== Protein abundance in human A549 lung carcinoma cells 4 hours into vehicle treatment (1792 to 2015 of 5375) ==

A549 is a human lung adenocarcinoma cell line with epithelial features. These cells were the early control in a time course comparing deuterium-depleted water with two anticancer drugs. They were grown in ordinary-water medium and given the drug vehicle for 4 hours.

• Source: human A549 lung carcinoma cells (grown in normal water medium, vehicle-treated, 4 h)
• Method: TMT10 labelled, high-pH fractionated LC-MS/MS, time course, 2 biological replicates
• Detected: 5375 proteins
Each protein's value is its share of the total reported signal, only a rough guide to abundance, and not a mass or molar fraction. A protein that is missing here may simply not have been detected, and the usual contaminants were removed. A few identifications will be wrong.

1792. COX6C  0.015%
1793. ASCC3  0.015%
1794. SNRPF  0.015%
1795. TECR  0.015%
1796. NHP2  0.015%
1797. CDK12  0.015%
1798. WDR3  0.015%
1799. UCK2  0.015%
1800. TTC1  0.015%
1801. KRR1  0.015%
1802. BCAM  0.015%
1803. SLC27A2  0.015%
1804. PM20D2  0.015%
1805. PSPH  0.015%
1806. DIMT1  0.015%
1807. PTCD3  0.015%
1808. RAP1GDS1  0.015%
1809. HMGN2  0.015%
1810. CYC1  0.015%
1811. WASF2  0.015%
1812. QKI  0.015%
1813. UBE2V1  0.015%
1814. TOMM5  0.015%
1815. SPATS2L  0.015%
1816. SEC61B  0.015%
1817. NELFB  0.015%
1818. XRCC1  0.015%
1819. RBM47  0.015%
1820. ARHGAP35  0.015%
1821. HLA-A  0.015%
1822. PGM2L1  0.015%
1823. PLOD1  0.015%
1824. NOC4L  0.015%
1825. PPIH  0.015%
1826. MIA2  0.015%
1827. MRPL47  0.015%
1828. GSTK1  0.015%
1829. NDUFA5  0.015%
1830. DIP2B  0.015%
1831. COPE  0.015%
1832. RETSAT  0.015%
1833. SNU13  0.015%
1834. LGALS3  0.015%
1835. POLA2  0.015%
1836. MCU  0.015%
1837. PRKCA  0.015%
1838. CTNNBL1  0.015%
1839. PSMF1  0.015%
1840. TGOLN2  0.015%
1841. ECT2  0.015%
1842. NOL10  0.015%
1843. ALG5  0.015%
1844. WDR18  0.015%
1845. K7EQZ3 (Kunitz-type protease inhibitor 2)  0.015%
1846. FTO  0.015%
1847. WDR77  0.015%
1848. CMPK1  0.015%
1849. NUB1  0.015%
1850. RPA2  0.015%
1851. CUL4A  0.015%
1852. HMOX2  0.015%
1853. MYG1  0.015%
1854. RPL14  0.015%
1855. DNAAF5  0.015%
1856. SNX3  0.015%
1857. ACBD3  0.015%
1858. SCO1  0.015%
1859. EMC10  0.015%
1860. NAA50  0.015%
1861. NDUFAF2  0.015%
1862. ATP6V1H  0.015%
1863. AQR  0.015%
1864. EXOSC8  0.015%
1865. CUL2  0.014%
1866. MRPL53  0.014%
1867. GIT1  0.014%
1868. LIG1  0.014%
1869. URI1  0.014%
1870. ATG3  0.014%
1871. TFB2M  0.014%
1872. EXOC7  0.014%
1873. EXOC5  0.014%
1874. LRPAP1  0.014%
1875. CNPY3  0.014%
1876. IWS1  0.014%
1877. PCMT1  0.014%
1878. CETN2  0.014%
1879. MYO6  0.014%
1880. DCTPP1  0.014%
1881. PMVK  0.014%
1882. COPG2  0.014%
1883. ITPR3  0.014%
1884. SMARCAD1  0.014%
1885. CDC16  0.014%
1886. PHLDB2  0.014%
1887. SDAD1  0.014%
1888. SUMF2  0.014%
1889. PIN4  0.014%
1890. PUS1  0.014%
1891. GNE  0.014%
1892. ATP1B3  0.014%
1893. SCARB1  0.014%
1894. TMEM109  0.014%
1895. PRRC2A  0.014%
1896. NOL6  0.014%
1897. MET  0.014%
1898. BICD2  0.014%
1899. AIP  0.014%
1900. RFC2  0.014%
1901. NAA35  0.014%
1902. ZNF622  0.014%
1903. ARHGEF18  0.014%
1904. P4HA1  0.014%
1905. KPNA4  0.014%
1906. SLC25A12  0.014%
1907. PLCB3  0.014%
1908. OGFOD1  0.014%
1909. DDX55  0.014%
1910. NCBP3  0.014%
1911. PRKAR1A  0.014%
1912. GINS3  0.014%
1913. SEC24A  0.014%
1914. NENF  0.014%
1915. ZNF185  0.014%
1916. ABCG2  0.014%
1917. PICALM  0.014%
1918. EXOC4  0.014%
1919. SPART  0.014%
1920. HMG20A  0.014%
1921. EIF3M  0.014%
1922. P3H1  0.014%
1923. RRAS  0.014%
1924. TBK1  0.014%
1925. UTP25  0.014%
1926. NCLN  0.014%
1927. DNPEP  0.014%
1928. REEP5  0.014%
1929. EARS2  0.014%
1930. BCCIP  0.014%
1931. ORC2  0.014%
1932. EMG1  0.014%
1933. RPL37  0.014%
1934. COX5B  0.014%
1935. TFAM  0.014%
1936. CSK  0.014%
1937. ATP6V1B2  0.014%
1938. GOLGA5  0.014%
1939. MRRF  0.014%
1940. LYPLA1  0.014%
1941. PIK3C2A  0.014%
1942. COA7  0.014%
1943. DNAJB4  0.014%
1944. RPS26/RPS26P11  0.014%
1945. TUBA4A  0.014%
1946. PAIP1  0.014%
1947. HBS1L  0.014%
1948. COASY  0.014%
1949. CD59  0.014%
1950. IFIT5  0.014%
1951. TPD52  0.014%
1952. TBC1D5  0.014%
1953. METTL13  0.014%
1954. SLC4A1AP  0.014%
1955. HINT1  0.014%
1956. UCHL3  0.014%
1957. POLR1B  0.014%
1958. FAM107B  0.014%
1959. PELO  0.014%
1960. GIPC1  0.014%
1961. SDF4  0.014%
1962. METAP1  0.014%
1963. GSK3A  0.014%
1964. ARMC6  0.014%
1965. NQO2  0.014%
1966. RCN2  0.014%
1967. UBR5  0.014%
1968. RALGAPA1  0.014%
1969. IRGQ  0.014%
1970. TBL3  0.013%
1971. DAP3  0.013%
1972. TBL2  0.013%
1973. ACOX1  0.013%
1974. ELOC  0.013%
1975. CEP170  0.013%
1976. FLOT2  0.013%
1977. CEP290  0.013%
1978. ALDH4A1  0.013%
1979. SUCLG1  0.013%
1980. RECQL5  0.013%
1981. XRCC4  0.013%
1982. DFFA  0.013%
1983. PAFAH1B3  0.013%
1984. PPIF  0.013%
1985. TMED2  0.013%
1986. CTNNB1  0.013%
1987. NEDD8-MDP1  0.013%
1988. BSG  0.013%
1989. ADK  0.013%
1990. ANAPC5  0.013%
1991. SCRN1  0.013%
1992. CORO1B  0.013%
1993. STK10  0.013%
1994. NUSAP1  0.013%
1995. MIF  0.013%
1996. MRPL21  0.013%
1997. TP53BP1  0.013%
1998. LANCL1  0.013%
1999. HIBADH  0.013%
2000. NGDN  0.013%
2001. COMMD9  0.013%
2002. BCAS2  0.013%
2003. LSM2  0.013%
2004. AATF  0.013%
2005. BAG6  0.013%
2006. SLC2A1  0.013%
2007. CRK  0.013%
2008. FAM136A  0.013%
2009. GABPA  0.013%
2010. LEMD2  0.013%
2011. CHLSN  0.013%
2012. HYPK  0.013%
2013. BAG2  0.013%
2014. SMAP  0.013%
2015. MTHFS  0.013%